== GGT7 Glutathione hydrolase in Macaca fascicularis [A0A7N9CQX9] ==

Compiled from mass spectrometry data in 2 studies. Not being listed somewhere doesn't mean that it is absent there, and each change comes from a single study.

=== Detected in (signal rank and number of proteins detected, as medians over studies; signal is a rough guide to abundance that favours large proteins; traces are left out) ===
  cerebral cortex [no. 2200 of 5300 (1 study)]
  spinal cord [no. 2900 of 5200 (1 study)]

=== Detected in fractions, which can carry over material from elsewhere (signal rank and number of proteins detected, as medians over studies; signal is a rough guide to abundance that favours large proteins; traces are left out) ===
  cerebral cortex, synaptosomes [no. 2300 of 7900 (1 study)]